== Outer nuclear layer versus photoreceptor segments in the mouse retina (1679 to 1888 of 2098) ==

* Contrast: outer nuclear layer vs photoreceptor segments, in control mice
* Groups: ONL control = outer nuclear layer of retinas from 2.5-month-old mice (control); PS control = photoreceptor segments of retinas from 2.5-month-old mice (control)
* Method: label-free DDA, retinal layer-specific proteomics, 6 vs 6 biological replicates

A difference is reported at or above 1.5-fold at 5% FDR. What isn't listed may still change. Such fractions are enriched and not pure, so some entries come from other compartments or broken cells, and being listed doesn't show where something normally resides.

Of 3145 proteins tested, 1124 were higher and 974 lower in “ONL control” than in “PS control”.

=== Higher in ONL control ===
* Rnpep Aminopeptidase B	2.4-fold, 6/6 agree, q=0.0003
* Scgn Secretagogin	2.4-fold, 6/6 agree, q=7e-05
* Zfp37 Zinc finger protein 37	2.4-fold, 6/6 agree, q=0.0001
* Rtcb RNA-splicing ligase RtcB homolog	2.4-fold, 6/6 agree, q=1e-07
* Ildr2 Immunoglobulin-like domain-containing receptor 2	2.4-fold, 5/5 agree, q=0.003
* Aldh1a1 Aldehyde dehydrogenase 1A1	2.4-fold, 6/6 agree, q=0.002
* Thy1 Thy-1 membrane glycoprotein	2.4-fold, 6/6 agree, q=0.006
* Rbm19 Probable RNA-binding protein 19	2.4-fold, 6/6 agree, q=0.0004
* Abhd12 Lysophosphatidylserine lipase ABHD12	2.4-fold, 6/6 agree, q=0.0001
* Ufd1 Ubiquitin recognition factor in ER-associated degradation protein 1	2.4-fold, 6/6 agree, q=3e-05
* Crkl Crk-like protein	2.4-fold, 6/6 agree, q=0.0006
* Papola Poly(A) polymerase alpha	2.4-fold, 4/5 agree, q=0.03
* Cluap1 Clusterin-associated protein 1	2.4-fold, 6/6 agree, q=0.02
* Gpr108 Protein GPR108	2.4-fold, 6/6 agree, q=0.004
* Arfrp1 ADP-ribosylation factor-related protein 1	2.4-fold, 5/6 agree, q=0.01
* Pogz Pogo transposable element with ZNF domain	2.4-fold, 6/6 agree, q=0.0001
* Khdrbs1 KH domain-containing, RNA-binding, signal transduction-associated protein 1	2.4-fold, 6/6 agree, q=3e-07
* Lin7c Protein lin-7 homolog C	2.4-fold, 6/6 agree, q=0.0002
* Dbnl Drebrin-like protein	2.4-fold, 6/6 agree, q=9e-05
* Igsf8 Immunoglobulin superfamily member 8	2.4-fold, 5/6 agree, q=0.009
* Wrnip1 ATPase WRNIP1	2.4-fold, 6/6 agree, q=1e-06
* Mpdz Multiple PDZ domain protein	2.3-fold, 6/6 agree, q=2e-05
* Tor1aip1 Torsin-1A-interacting protein 1	2.3-fold, 6/6 agree, q=0.003
* Wdr26 WD repeat-containing protein 26	2.3-fold, 6/6 agree, q=0.001
* Pals1 Protein PALS1	2.3-fold, 6/6 agree, q=0.002
* Pdxk Pyridoxal kinase	2.3-fold, 6/6 agree, q=9e-06
* Pten Phosphatidylinositol 3,4,5-trisphosphate 3-phosphatase and dual-specificity protein phosphatase PTEN	2.3-fold, 6/6 agree, q=0.008
* Slc1a2 Excitatory amino acid transporter 2	2.3-fold, 6/6 agree, q=5e-06
* Nectin1 Nectin-1	2.3-fold, 5/5 agree, q=0.0003
* Akt2 RAC-beta serine/threonine-protein kinase	2.3-fold, 6/6 agree, q=0.0004
* Atp2c1 Calcium-transporting ATPase type 2C member 1	2.3-fold, 6/6 agree, q=0.03
* Maneal Glycoprotein endo-alpha-1,2-mannosidase-like protein	2.3-fold, 6/6 agree, q=0.002
* Aqr RNA helicase aquarius	2.3-fold, 6/6 agree, q=0.01
* Rps27a Ubiquitin-ribosomal protein eS31 fusion protein	2.3-fold, 6/6 agree, q=1e-06
* Gnao1 Guanine nucleotide-binding protein G(o) subunit alpha	2.3-fold, 6/6 agree, q=1e-06
* Arfgef2 Brefeldin A-inhibited guanine nucleotide-exchange protein 2	2.3-fold, 6/6 agree, q=3e-05
* Crnkl1 Crooked neck-like protein 1	2.3-fold, 6/6 agree, q=1e-05
* Nudcd1 NudC domain-containing protein 1	2.3-fold, 6/6 agree, q=0.002
* Dr1 Protein Dr1	2.2-fold, 6/6 agree, q=0.009
* Ppt1 Palmitoyl-protein thioesterase 1	2.2-fold, 6/6 agree, q=6e-06
* Gnl2 Nucleolar GTP-binding protein 2	2.2-fold, 6/6 agree, q=1e-05
* Adpgk ADP-dependent glucokinase	2.2-fold, 6/6 agree, q=0.0004
* M6pr Cation-dependent mannose-6-phosphate receptor	2.2-fold, 6/6 agree, q=0.001
* Ctsb Cathepsin B	2.2-fold, 6/6 agree, q=0.0002
* Gatad2b Transcriptional repressor p66-beta	2.2-fold, 5/5 agree, q=0.04
* Prp4k Serine/threonine-protein kinase PRP4 homolog	2.2-fold, 6/6 agree, q=3e-05
* Eefsec Selenocysteine-specific elongation factor	2.2-fold, 6/6 agree, q=0.01
* Polr2e DNA-directed RNA polymerases I, II, and III subunit RPABC1	2.2-fold, 6/6 agree, q=0.0005
* Pfkm ATP-dependent 6-phosphofructokinase, muscle type	2.2-fold, 6/6 agree, q=2e-05
* Surf6 Surfeit locus protein 6	2.2-fold, 6/6 agree, q=0.001
* Lsm6 U6 snRNA-associated Sm-like protein LSm6	2.2-fold, 5/6 agree, q=0.008
* Dhrs7 Dehydrogenase/reductase SDR family member 7	2.2-fold, 6/6 agree, q=5e-06
* Smarca2 SWI/SNF-related matrix-associated actin-dependent regulator of chromatin subfamily A member 2	2.2-fold, 6/6 agree, q=7e-06
* Kdm1a Lysine-specific histone demethylase 1A	2.2-fold, 6/6 agree, q=1e-06
* Septin11 Septin-11	2.1-fold, 6/6 agree, q=6e-05
* Ago3 Protein argonaute-3	2.1-fold, 6/6 agree, q=0.003
* Rprd2 Regulation of nuclear pre-mRNA domain-containing protein 2	2.1-fold, 6/6 agree, q=0.0003
* Ccdc126 Coiled-coil domain-containing protein 126	2.1-fold, 6/6 agree, q=0.0001
* Rfc5 Replication factor C subunit 5	2.1-fold, 6/6 agree, q=0.007
* Lsm7 U6 snRNA-associated Sm-like protein LSm7	2.1-fold, 6/6 agree, q=9e-05
* Tp53rkb EKC/KEOPS complex subunit Tp53rkb	2.1-fold, 6/6 agree, q=0.007
* Vax2 Ventral anterior homeobox 2	2.1-fold, 5/6 agree, q=0.002
* Calu Calumenin	2.1-fold, 6/6 agree, q=2e-06
* Q8K039 Uncharacterized protein KIAA1143 homolog	2.1-fold, 6/6 agree, q=0.007
* Luc7l Putative RNA-binding protein Luc7-like 1	2.1-fold, 6/6 agree, q=0.0002
* Shoc2 Leucine-rich repeat protein SHOC-2	2.1-fold, 6/6 agree, q=0.009
* Nr2c2 Nuclear receptor subfamily 2 group C member 2	2.1-fold, 6/6 agree, q=0.001
* Sumo1 Small ubiquitin-related modifier 1	2.1-fold, 6/6 agree, q=1e-06
* Extl2 Exostosin-like 2	2.1-fold, 6/6 agree, q=0.0005
* Rwdd1 RWD domain-containing protein 1	2.1-fold, 5/6 agree, q=0.02
* Nptn Neuroplastin	2.1-fold, 6/6 agree, q=1e-05
* Pcp4 Calmodulin regulator protein PCP4	2.1-fold, 6/6 agree, q=0.02
* Lamtor1 Ragulator complex protein LAMTOR1	2.1-fold, 5/6 agree, q=0.02
* Sacm1l Phosphatidylinositol-3-phosphatase SAC1	2.1-fold, 6/6 agree, q=2e-06
* Gbe1 1,4-alpha-glucan-branching enzyme	2.1-fold, 6/6 agree, q=5e-06
* Nsun2 RNA cytosine C(5)-methyltransferase NSUN2	2.1-fold, 6/6 agree, q=0.0002
* Glg1 Golgi apparatus protein 1	2.1-fold, 6/6 agree, q=0.0008
* Parn Poly(A)-specific ribonuclease PARN	2.1-fold, 6/6 agree, q=3e-05
* Map2k6 Dual specificity mitogen-activated protein kinase kinase 6	2.1-fold, 6/6 agree, q=2e-05
* Mesd LRP chaperone MESD	2.1-fold, 6/6 agree, q=2e-05
* Borcs6 BLOC-1-related complex subunit 6	2.1-fold, 6/6 agree, q=0.02
* Dffb DNA fragmentation factor subunit beta	2.1-fold, 6/6 agree, q=0.0002
* Nampt Nicotinamide phosphoribosyltransferase	2.1-fold, 6/6 agree, q=2e-05
* Prkaca cAMP-dependent protein kinase catalytic subunit alpha	2.1-fold, 6/6 agree, q=8e-06
* Ythdc1 YTH domain-containing protein 1	2.1-fold, 6/6 agree, q=2e-05
* Pfn2 Profilin-2	2.1-fold, 6/6 agree, q=8e-06
* Q3TQI7 Splicing factor C9orf78 homolog	2.1-fold, 6/6 agree, q=0.001
* Klhl36 Kelch-like protein 36	2.1-fold, 6/6 agree, q=5e-07
* Nceh1 Neutral cholesterol ester hydrolase 1	2.1-fold, 6/6 agree, q=4e-06
* Copg1 Coatomer subunit gamma-1	2.1-fold, 6/6 agree, q=2e-05
* Supt16h FACT complex subunit SPT16	2.1-fold, 6/6 agree, q=1e-05
* Ubxn7 UBX domain-containing protein 7	2.1-fold, 6/6 agree, q=5e-06
* Sp2 Transcription factor Sp2	2.1-fold, 5/6 agree, q=0.01
* Mat2a S-adenosylmethionine synthase isoform type-2	2.1-fold, 6/6 agree, q=4e-06
* Nploc4 Nuclear protein localization protein 4 homolog	2.1-fold, 6/6 agree, q=4e-05
* Plrg1 Pleiotropic regulator 1	2-fold, 6/6 agree, q=2e-06
* Actn4 Alpha-actinin-4	2-fold, 6/6 agree, q=1e-06
* Slc3a2 Amino acid transporter heavy chain SLC3A2	2-fold, 6/6 agree, q=2e-05
* Acyp2 Acylphosphatase-2	2-fold, 6/6 agree, q=0.0001
* Llgl2 LLGL scribble cell polarity complex component 2	2-fold, 6/6 agree, q=0.0005
* Pdxdc1 Pyridoxal-dependent decarboxylase domain-containing protein 1	2-fold, 6/6 agree, q=0.0008
* Lig1 DNA ligase 1	2-fold, 6/6 agree, q=0.001
* Grb2 Growth factor receptor-bound protein 2	2-fold, 6/6 agree, q=0.001
* Jmy Junction-mediating and -regulatory protein	2-fold, 6/6 agree, q=0.002
* Ngdn Neuroguidin	2-fold, 5/6 agree, q=0.009

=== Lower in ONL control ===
* Rpl7 Large ribosomal subunit protein uL30	1.8-fold, 6/6 agree, q=0.0008
* Lap3 Cytosol aminopeptidase	1.8-fold, 6/6 agree, q=9e-06
* Naa25 N-alpha-acetyltransferase 25, NatB auxiliary subunit	1.8-fold, 6/6 agree, q=3e-05
* Nap1l4 Nucleosome assembly protein 1-like 4	1.8-fold, 6/6 agree, q=8e-05
* Tsg101 Tumor susceptibility gene 101 protein	1.8-fold, 6/6 agree, q=0.01
* Nemf Ribosome quality control complex subunit NEMF	1.8-fold, 6/6 agree, q=0.005
* Myl6 Myosin light polypeptide 6	1.8-fold, 6/6 agree, q=0.001
* Prps1 Ribose-phosphate pyrophosphokinase 1	1.8-fold, 6/6 agree, q=4e-06
* Synj1 Synaptojanin-1	1.8-fold, 6/6 agree, q=8e-06
* Stk39 STE20/SPS1-related proline-alanine-rich protein kinase	1.8-fold, 6/6 agree, q=0.0007
* Gphn Gephyrin	1.8-fold, 6/6 agree, q=7e-05
* Rbp3 Retinol-binding protein 3	1.7-fold, 6/6 agree, q=6e-06
* Pgam1 Phosphoglycerate mutase 1	1.7-fold, 6/6 agree, q=0.0009
* Abcb8 Mitochondrial potassium channel ATP-binding subunit	1.7-fold, 6/6 agree, q=0.007
* Psmc2 26S proteasome regulatory subunit 7	1.7-fold, 6/6 agree, q=1e-06
* Map7 Ensconsin	1.7-fold, 6/6 agree, q=0.003
* Blvra Biliverdin reductase A	1.7-fold, 6/6 agree, q=6e-06
* Pitpnc1 Cytoplasmic phosphatidylinositol transfer protein 1	1.7-fold, 6/6 agree, q=0.002
* Akr7a2 Aflatoxin B1 aldehyde reductase member 2	1.7-fold, 6/6 agree, q=9e-07
* Hbs1l HBS1-like protein	1.7-fold, 4/4 agree, q=0.02
* Eef1g Elongation factor 1-gamma	1.7-fold, 6/6 agree, q=3e-05
* Ppp6r3 Serine/threonine-protein phosphatase 6 regulatory subunit 3	1.7-fold, 6/6 agree, q=4e-06
* Eif3j2 Eukaryotic translation initiation factor 3 subunit J-B	1.7-fold, 6/6 agree, q=0.0002
* Nit2 Omega-amidase NIT2	1.7-fold, 6/6 agree, q=7e-05
* Ranbp1 Ran-specific GTPase-activating protein	1.7-fold, 6/6 agree, q=0.004
* Ppp6c Serine/threonine-protein phosphatase 6 catalytic subunit	1.7-fold, 6/6 agree, q=0.0007
* Mogs Mannosyl-oligosaccharide glucosidase	1.7-fold, 6/6 agree, q=0.0005
* Psmd13 26S proteasome non-ATPase regulatory subunit 13	1.7-fold, 6/6 agree, q=0.003
* Bzw2 eIF5-mimic protein 1	1.7-fold, 6/6 agree, q=9e-06
* Eml1 Echinoderm microtubule-associated protein-like 1	1.7-fold, 6/6 agree, q=0.0002
* Atox1 Copper transport protein ATOX1	1.7-fold, 6/6 agree, q=5e-05
* Bpnt1 3'(2'),5'-bisphosphate nucleotidase 1	1.7-fold, 6/6 agree, q=9e-06
* Sars1 Serine--tRNA ligase, cytoplasmic	1.7-fold, 6/6 agree, q=2e-05
* Dnm1 Dynamin-1	1.7-fold, 6/6 agree, q=0.0004
* Nup210 Nuclear pore membrane glycoprotein 210	1.7-fold, 6/6 agree, q=0.002
* Rpl37a Large ribosomal subunit protein eL43	1.7-fold, 6/6 agree, q=0.003
* Acad8 Isobutyryl-CoA dehydrogenase, mitochondrial	1.7-fold, 6/6 agree, q=2e-05
* Gk Glycerol kinase	1.7-fold, 6/6 agree, q=4e-05
* Pacs1 Phosphofurin acidic cluster sorting protein 1	1.7-fold, 6/6 agree, q=0.0002
* Denr Density-regulated protein	1.7-fold, 6/6 agree, q=0.0008
* Mtpn Myotrophin	1.7-fold, 6/6 agree, q=0.008
* Eif3i Eukaryotic translation initiation factor 3 subunit I	1.7-fold, 6/6 agree, q=2e-05
* Decr1 2,4-dienoyl-CoA reductase [(3E)-enoyl-CoA-producing], mitochondrial	1.7-fold, 6/6 agree, q=4e-05
* Rab18 Ras-related protein Rab-18	1.7-fold, 6/6 agree, q=1e-05
* Tlcd3b Ceramide synthase	1.7-fold, 6/6 agree, q=0.0007
* Lrba Lipopolysaccharide-responsive and beige-like anchor protein	1.7-fold, 6/6 agree, q=0.0002
* Taok1 Serine/threonine-protein kinase TAO1	1.7-fold, 6/6 agree, q=0.02
* Psma7 Proteasome subunit alpha type-7	1.7-fold, 6/6 agree, q=2e-05
* Ddx6 Probable ATP-dependent RNA helicase DDX6	1.7-fold, 6/6 agree, q=2e-05
* Eef1b Elongation factor 1-beta	1.7-fold, 6/6 agree, q=3e-05
* Purb Transcriptional regulator protein Pur-beta	1.7-fold, 6/6 agree, q=7e-05
* Sccpdh Saccharopine dehydrogenase-like oxidoreductase	1.7-fold, 6/6 agree, q=0.0003
* Cenpe Centromere-associated protein E	1.7-fold, 5/5 agree, q=0.03
* Dcakd Dephospho-CoA kinase domain-containing protein	1.7-fold, 6/6 agree, q=0.02
* Stoml2 Stomatin-like protein 2, mitochondrial	1.7-fold, 6/6 agree, q=0.0002
* Atp5if1 ATPase inhibitor, mitochondrial	1.7-fold, 6/6 agree, q=0.008
* Usp47 Ubiquitin carboxyl-terminal hydrolase 47	1.7-fold, 6/6 agree, q=0.0001
* Apeh Acylamino-acid-releasing enzyme	1.7-fold, 6/6 agree, q=4e-05
* Cbr4 3-oxoacyl-[acyl-carrier-protein] reductase	1.7-fold, 6/6 agree, q=5e-05
* Sh3gl2 Endophilin-A1	1.7-fold, 6/6 agree, q=0.01
* Vps11 Vacuolar protein sorting-associated protein 11 homolog	1.7-fold, 6/6 agree, q=0.0008
* Upf2 Regulator of nonsense transcripts 2	1.7-fold, 6/6 agree, q=0.003
* Stx12 Syntaxin-12	1.7-fold, 6/6 agree, q=0.02
* Pdc Phosducin	1.7-fold, 6/6 agree, q=4e-06
* Rplp2 Large ribosomal subunit protein P2	1.7-fold, 6/6 agree, q=1e-05
* Pkm Pyruvate kinase PKM	1.7-fold, 6/6 agree, q=2e-05
* Ddx3x ATP-dependent RNA helicase DDX3X	1.7-fold, 6/6 agree, q=8e-05
* Rps25 Small ribosomal subunit protein eS25	1.7-fold, 6/6 agree, q=0.002
* Lypla1 Acyl-protein thioesterase 1	1.7-fold, 6/6 agree, q=0.002
* Rpl13 Large ribosomal subunit protein eL13	1.6-fold, 6/6 agree, q=0.003
* Psmd1 26S proteasome non-ATPase regulatory subunit 1	1.6-fold, 6/6 agree, q=3e-06
* Psmd14 26S proteasome non-ATPase regulatory subunit 14	1.6-fold, 6/6 agree, q=6e-05
* Dstn Destrin	1.6-fold, 6/6 agree, q=6e-05
* Cnnm4 Metal transporter CNNM4	1.6-fold, 6/6 agree, q=0.02
* Heatr5b HEAT repeat-containing protein 5B	1.6-fold, 6/6 agree, q=0.004
* Ppp2r5e Serine/threonine-protein phosphatase 2A 56 kDa regulatory subunit epsilon isoform	1.6-fold, 6/6 agree, q=0.008
* Tpt1 Translationally-controlled tumor protein	1.6-fold, 6/6 agree, q=2e-05
* Pex5l PEX5-related protein	1.6-fold, 6/6 agree, q=4e-06
* Gspt1 Eukaryotic peptide chain release factor GTP-binding subunit ERF3A	1.6-fold, 6/6 agree, q=0.002
* Fkbp3 Peptidyl-prolyl cis-trans isomerase FKBP3	1.6-fold, 6/6 agree, q=4e-05
* Psmb2 Proteasome subunit beta type-2	1.6-fold, 6/6 agree, q=0.02
* Lmna Prelamin-A/C	1.6-fold, 6/6 agree, q=0.0002
* Rab39b Ras-related protein Rab-39B	1.6-fold, 6/6 agree, q=0.005
* Rps3 Small ribosomal subunit protein uS3	1.6-fold, 6/6 agree, q=3e-06
* Kpna2 Importin subunit alpha-1	1.6-fold, 6/6 agree, q=8e-05
* Rps4x Small ribosomal subunit protein eS4	1.6-fold, 6/6 agree, q=0.0004
* Atp6v1h V-type proton ATPase subunit H	1.6-fold, 6/6 agree, q=0.0004
* Gars1 Glycine--tRNA ligase	1.6-fold, 6/6 agree, q=6e-05
* G3bp2 Ras GTPase-activating protein-binding protein 2	1.6-fold, 6/6 agree, q=0.0001
* Rpl23 Large ribosomal subunit protein uL14	1.6-fold, 6/6 agree, q=1e-06
* Sgta Small glutamine-rich tetratricopeptide repeat-containing protein alpha	1.6-fold, 6/6 agree, q=0.002
* Pard6b Partitioning defective 6 homolog beta	1.6-fold, 6/6 agree, q=0.0009
* Psmd3 26S proteasome non-ATPase regulatory subunit 3	1.6-fold, 6/6 agree, q=0.0006
* Abcf3 ATP-binding cassette sub-family F member 3	1.6-fold, 6/6 agree, q=0.004
* Mvb12a Multivesicular body subunit 12A	1.6-fold, 6/6 agree, q=0.009
* Pcyt2 Ethanolamine-phosphate cytidylyltransferase	1.6-fold, 6/6 agree, q=0.0008
* Lgalsl Galectin-related protein	1.6-fold, 6/6 agree, q=0.0002
* Dad1 Dolichyl-diphosphooligosaccharide--protein glycosyltransferase subunit DAD1	1.6-fold, 6/6 agree, q=0.007
* Calm2 Calmodulin-2	1.6-fold, 5/6 agree, q=0.03
* Huwe1 E3 ubiquitin-protein ligase HUWE1	1.6-fold, 6/6 agree, q=3e-05
* Dhrs4 Dehydrogenase/reductase SDR family member 4	1.6-fold, 6/6 agree, q=0.009
* Metap2 Methionine aminopeptidase 2	1.6-fold, 6/6 agree, q=9e-05
* Dnm3 Dynamin-3	1.6-fold, 6/6 agree, q=0.002
* Anks1a Ankyrin repeat and SAM domain-containing protein 1A	1.6-fold, 6/6 agree, q=0.01
* Eef2 Elongation factor 2	1.6-fold, 6/6 agree, q=3e-06